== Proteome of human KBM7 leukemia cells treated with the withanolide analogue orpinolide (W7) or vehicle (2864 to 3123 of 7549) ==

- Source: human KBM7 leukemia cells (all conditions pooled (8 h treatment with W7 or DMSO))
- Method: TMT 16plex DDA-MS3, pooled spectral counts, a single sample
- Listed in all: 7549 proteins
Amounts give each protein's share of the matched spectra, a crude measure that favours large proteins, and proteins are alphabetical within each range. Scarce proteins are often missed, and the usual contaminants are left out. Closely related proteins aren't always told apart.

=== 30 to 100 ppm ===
- AACS, Acetoacetyl-CoA synthetase
- ABHD16A, Phosphatidylserine lipase ABHD16A
- ABRAXAS2, BRISC complex subunit Abraxas 2
- ACAA1, 3-ketoacyl-CoA thiolase, peroxisomal
- ADAM15, Disintegrin and metalloproteinase domain-containing protein 15
- ADI1, Acireductone dioxygenase
- AFTPH, Aftiphilin
- AGA, N(4)-(beta-N-acetylglucosaminyl)-L-asparaginase
- ALCAM, CD166 antigen
- ANKRD27, Ankyrin repeat domain-containing protein 27
- ANKRD28, Serine/threonine-protein phosphatase 6 regulatory ankyrin repeat subunit A
- APC, Adenomatous polyposis coli protein
- ARHGAP18, Rho GTPase-activating protein 18
- ARHGEF11, Rho guanine nucleotide exchange factor 11
- ARPC3, Actin-related protein 2/3 complex subunit 3
- ARPC5L, Actin-related protein 2/3 complex subunit 5-like protein
- ASF1B, Histone chaperone ASF1B
- ATG2B, Autophagy-related protein 2 homolog B
- ATP2B4, Plasma membrane calcium-transporting ATPase 4
- ATP8B4, Probable phospholipid-transporting ATPase IM
- BDP1, Transcription factor TFIIIB component B'' homolog
- BLVRB, Flavin reductase (NADPH)
- CAPN15, Calpain-15
- CASP2, Caspase-2
- CC2D1B, Coiled-coil and C2 domain-containing protein 1B
- CCDC97, Coiled-coil domain-containing protein 97
- CCND3, G1/S-specific cyclin-D3
- CDAN1, Codanin-1
- CDC16, Cell division cycle protein 16 homolog
- CETN2, Centrin-2
- CGAS, Cyclic GMP-AMP synthase
- CHAF1B, Chromatin assembly factor 1 subunit B
- CHID1, Chitinase domain-containing protein 1
- CHTF18, Chromosome transmission fidelity protein 18 homolog
- CNOT3, CCR4-NOT transcription complex subunit 3
- COG1, Conserved oligomeric Golgi complex subunit 1
- COG4, Conserved oligomeric Golgi complex subunit 4
- COPS7B, COP9 signalosome complex subunit 7b
- CRYZ, Quinone oxidoreductase
- CSTF2T, Cleavage stimulation factor subunit 2 tau variant
- CTPS2, CTP synthase 2
- CTSS, Cathepsin S
- CYFIP2, Cytoplasmic FMR1-interacting protein 2
- CYP20A1, Cytochrome P450 20A1
- CYP51A1, Lanosterol 14-alpha demethylase
- CZIB, CXXC motif containing zinc binding protein
- DDAH2, Putative hydrolase DDAH2
- DDI2, Protein DDI1 homolog 2
- DDRGK1, DDRGK domain-containing protein 1
- DDX59, Probable ATP-dependent RNA helicase DDX59
- DERA, Deoxyribose-phosphate aldolase
- DHTKD1, 2-oxoadipate dehydrogenase complex component E1
- DNAJB12, DnaJ homolog subfamily B member 12
- DNAJC10, DnaJ homolog subfamily C member 10
- DOK1, Docking protein 1
- DOP1B, Protein DOP1B
- DPP4, Dipeptidyl peptidase 4
- ECT2, Protein ECT2
- EEF2K, Eukaryotic elongation factor 2 kinase
- EHD2, EH domain-containing protein 2
- ELOB, Elongin-B
- EMC2, ER membrane protein complex subunit 2
- ENSA, Alpha-endosulfine
- EPC2, Enhancer of polycomb homolog 2
- ERCC2, General transcription and DNA repair factor IIH helicase subunit XPD
- ERICH5, Glutamate-rich protein 5
- ETV6, Transcription factor ETV6
- EXOSC3, Exosome complex component RRP40
- EXOSC8, Exosome complex component RRP43
- FAM114A2, Protein FAM114A2
- FAM91A1, Protein FAM91A1
- FAM98A, Protein FAM98A
- FARP1, FERM, ARHGEF and pleckstrin domain-containing protein 1
- FLOT1, Flotillin-1
- FNTA, Protein farnesyltransferase/geranylgeranyltransferase type-1 subunit alpha
- FRG1, Protein FRG1
- GALE, UDP-glucose 4-epimerase
- GAR1, H/ACA ribonucleoprotein complex subunit 1
- GCA, Grancalcin
- GCFC2, Intron Large complex component GCFC2
- GHITM, Growth hormone-inducible transmembrane protein
- GLMN, Glomulin
- GNL3L, Guanine nucleotide-binding protein-like 3-like protein
- GOLGA8N, Golgin subfamily A member 8N
- GOLPH3, Golgi phosphoprotein 3
- GOSR1, Golgi SNAP receptor complex member 1
- GSTK1, Glutathione S-transferase kappa 1
- H3-3A, Histone H3.3
- HEXB, Beta-hexosaminidase subunit beta
- HLA-C, HLA class I histocompatibility antigen, C alpha chain
- HMBS, Porphobilinogen deaminase
- HMGCS1, Hydroxymethylglutaryl-CoA synthase, cytoplasmic
- HMGN3, High mobility group nucleosome-binding domain-containing protein 3
- HOMER1, Homer protein homolog 1
- HYPK, Huntingtin-interacting protein K
- IGBP1, Immunoglobulin-binding protein 1
- INTS10, Integrator complex subunit 10
- INTS4, Integrator complex subunit 4
- ISY1, Pre-mRNA-splicing factor ISY1 homolog
- ITGA4, Integrin alpha-4
- JPT1, Jupiter microtubule associated homolog 1
- KATNB1, Katanin p80 WD40 repeat-containing subunit B1
- KDM5B, Lysine-specific demethylase 5B
- KHDRBS3, KH domain-containing, RNA-binding, signal transduction-associated protein 3
- KIN, DNA/RNA-binding protein KIN17
- LANCL2, LanC-like protein 2
- LAT2, Linker for activation of T-cells family member 2
- LTV1, Protein LTV1 homolog
- LZIC, Protein LZIC
- MAX, Protein max
- MCCC1, Methylcrotonoyl-CoA carboxylase subunit alpha, mitochondrial
- MED13L, Mediator of RNA polymerase II transcription subunit 13-like
- MFAP1, Microfibrillar-associated protein 1
- MFF, Mitochondrial fission factor
- MICALL1, MICAL-like protein 1
- MRC2, C-type mannose receptor 2
- MRPS35, Small ribosomal subunit protein mS35
- MTF2, Metal-response element-binding transcription factor 2
- MTHFS, 5-formyltetrahydrofolate cyclo-ligase
- MTIF2, Translation initiation factor IF-2, mitochondrial
- MTX1, Metaxin-1
- NAA30, N-alpha-acetyltransferase 30
- NCKAP1, Nck-associated protein 1
- NCKIPSD, NCK-interacting protein with SH3 domain
- NCOA3, Nuclear receptor coactivator 3
- NCOA7, Nuclear receptor coactivator 7
- NDUFS3, NADH dehydrogenase [ubiquinone] iron-sulfur protein 3, mitochondrial
- NDUFS8, NADH dehydrogenase [ubiquinone] iron-sulfur protein 8, mitochondrial
- NDUFV2, NADH dehydrogenase [ubiquinone] flavoprotein 2, mitochondrial
- NEURL4, Neuralized-like protein 4
- NFRKB, Nuclear factor related to kappa-B-binding protein
- NOP16, Nucleolar protein 16
- NOSIP, Nitric oxide synthase-interacting protein
- NOTCH2, Neurogenic locus notch homolog protein 2
- NUDT11, Diphosphoinositol polyphosphate phosphohydrolase 3-beta
- NUDT5, ADP-sugar pyrophosphatase
- NUF2, Kinetochore protein Nuf2
- NUP35, Nucleoporin NUP35
- NUP37, Nucleoporin Nup37
- OCRL, Inositol polyphosphate 5-phosphatase OCRL
- ODR4, Protein odr-4 homolog
- ORC2, Origin recognition complex subunit 2
- OSBPL1A, Oxysterol-binding protein-related protein 1
- PAFAH1B2, Platelet-activating factor acetylhydrolase IB subunit alpha2
- PBX2, Pre-B-cell leukemia transcription factor 2
- PBXIP1, Pre-B-cell leukemia transcription factor-interacting protein 1
- PDK1, [Pyruvate dehydrogenase (acetyl-transferring)] kinase isozyme 1, mitochondrial
- PEX14, Peroxisomal membrane protein PEX14
- PGGT1B, Geranylgeranyl transferase type-1 subunit beta
- PHF2, Lysine-specific demethylase PHF2
- PHKA1, Phosphorylase b kinase regulatory subunit alpha, skeletal muscle isoform
- PHRF1, PHD and RING finger domain-containing protein 1
- PIK3AP1, Phosphoinositide 3-kinase adapter protein 1
- PIK3CG, Phosphatidylinositol 4,5-bisphosphate 3-kinase catalytic subunit gamma isoform
- PIP4K2B, Phosphatidylinositol 5-phosphate 4-kinase type-2 beta
- PKP2, Plakophilin-2
- PLOD3, Multifunctional procollagen lysine hydroxylase and glycosyltransferase LH3
- PNISR, Arginine/serine-rich protein PNISR
- PNO1, RNA-binding protein PNO1
- POLA2, DNA polymerase alpha subunit B
- POLR2M, DNA-directed RNA polymerase II subunit GRINL1A
- PPM1A, Protein phosphatase 1A
- PPP1R12C, Protein phosphatase 1 regulatory subunit 12C
- PRKAA1, 5'-AMP-activated protein kinase catalytic subunit alpha-1
- PRKCQ, Protein kinase C theta type
- PRORP, Mitochondrial ribonuclease P catalytic subunit
- PTBP3, Polypyrimidine tract-binding protein 3
- PURA, Transcriptional activator protein Pur-alpha
- PWP1, Periodic tryptophan protein 1 homolog
- QRICH1, Transcriptional regulator QRICH1
- QSER1, Glutamine and serine-rich protein 1
- RAB13, Ras-related protein Rab-13
- RABGAP1L, Rab GTPase-activating protein 1-like
- RABGEF1, Rab5 GDP/GTP exchange factor
- RAC1, Ras-related C3 botulinum toxin substrate 1
- RANBP10, Ran-binding protein 10
- RAP1GAP2, Rap1 GTPase-activating protein 2
- RCL1, RNA 3'-terminal phosphate cyclase-like protein
- RIOK1, Serine/threonine-protein kinase RIO1
- RIOX1, Ribosomal oxygenase 1
- RIPOR1, Rho family-interacting cell polarization regulator 1
- RLIM, E3 ubiquitin-protein ligase RLIM
- RNF220, E3 ubiquitin-protein ligase RNF220
- RPL35, Large ribosomal subunit protein uL29
- RPL37, Large ribosomal subunit protein eL37
- RPRD1A, Regulation of nuclear pre-mRNA domain-containing protein 1A
- RPRD1B, Regulation of nuclear pre-mRNA domain-containing protein 1B
- RUNX1, Runt-related transcription factor 1
- SAP30, Histone deacetylase complex subunit SAP30
- SAR1A, Small COPII coat GTPase SAR1A
- SARS2, Serine--tRNA ligase, mitochondrial
- SCAF1, Splicing factor, arginine/serine-rich 19
- SCYL1, N-terminal kinase-like protein
- SEC24B, Protein transport protein Sec24B
- SESN2, Sestrin-2
- SIRPA, Tyrosine-protein phosphatase non-receptor type substrate 1
- SLC16A1, Monocarboxylate transporter 1
- SLC25A11, Mitochondrial 2-oxoglutarate/malate carrier protein
- SLC25A24, Mitochondrial adenyl nucleotide antiporter SLC25A24
- SLU7, Pre-mRNA-splicing factor SLU7
- SMG9, Nonsense-mediated mRNA decay factor SMG9
- SMN1, Survival motor neuron protein
- SNIP1, Smad nuclear-interacting protein 1
- SNRNP27, U4/U6.U5 small nuclear ribonucleoprotein 27 kDa protein
- SNRPD1, Small nuclear ribonucleoprotein Sm D1
- SOAT1, Sterol O-acyltransferase 1
- SPATS2, Spermatogenesis-associated serine-rich protein 2
- SPDL1, Protein Spindly
- SPG11, Spatacsin
- SPG7, Mitochondrial inner membrane m-AAA protease component paraplegin
- SPR, Sepiapterin reductase
- SSH3, Protein phosphatase Slingshot homolog 3
- STAM, Signal transducing adapter molecule 1
- STK24, Serine/threonine-protein kinase 24
- STX4, Syntaxin-4
- STX7, Syntaxin-7
- SURF6, Surfeit locus protein 6
- TAB2, TGF-beta-activated kinase 1 and MAP3K7-binding protein 2
- TAF4, Transcription initiation factor TFIID subunit 4
- TEC, Tyrosine-protein kinase Tec
- TGFBRAP1, Transforming growth factor-beta receptor-associated protein 1
- THOC3, THO complex subunit 3
- TK1, Thymidine kinase, cytosolic
- TNPO2, Transportin-2
- TOR1AIP2, Torsin-1A-interacting protein 2
- TP53, Cellular tumor antigen p53
- TRAPPC11, Trafficking protein particle complex subunit 11
- TRIM11, E3 ubiquitin-protein ligase TRIM11
- TRMT6, tRNA (adenine(58)-N(1))-methyltransferase non-catalytic subunit TRM6
- TSC1, Hamartin
- TTC28, Tetratricopeptide repeat protein 28
- TXNRD2, Thioredoxin reductase 2, mitochondrial
- UBE2V1, Ubiquitin-conjugating enzyme E2 variant 1
- UBE3C, Ubiquitin-protein ligase E3C
- UBL5, Ubiquitin-like protein 5
- UCK2, Uridine-cytidine kinase 2
- UHRF2, E3 ubiquitin-protein ligase UHRF2
- UNC13B, Protein unc-13 homolog B
- UROD, Uroporphyrinogen decarboxylase
- VIPAS39, Spermatogenesis-defective protein 39 homolog
- VPS28, Vacuolar protein sorting-associated protein 28 homolog
- WASHC4, WASH complex subunit 4
- WDFY3, WD repeat and FYVE domain-containing protein 3
- WDR75, WD repeat-containing protein 75
- WDR81, WD repeat-containing protein 81
- WRNIP1, ATPase WRNIP1
- XIAP, E3 ubiquitin-protein ligase XIAP
- XRCC1, DNA repair protein XRCC1
- YEATS2, YEATS domain-containing protein 2
- ZBTB11, Zinc finger and BTB domain-containing protein 11
- ZC3H8, Zinc finger CCCH domain-containing protein 8
- ZC3HAV1L, Zinc finger CCCH-type antiviral protein 1-like
- ZEB2, Zinc finger E-box-binding homeobox 2
- ZFPM1, Zinc finger protein ZFPM1
- ZFYVE26, Zinc finger FYVE domain-containing protein 26
- ZHX2, Zinc fingers and homeoboxes protein 2
- ZMPSTE24, CAAX prenyl protease 1 homolog
- ZNF207, BUB3-interacting and GLEBS motif-containing protein ZNF207
- ZNF330, Zinc finger protein 330
- ZNF646, Zinc finger protein 646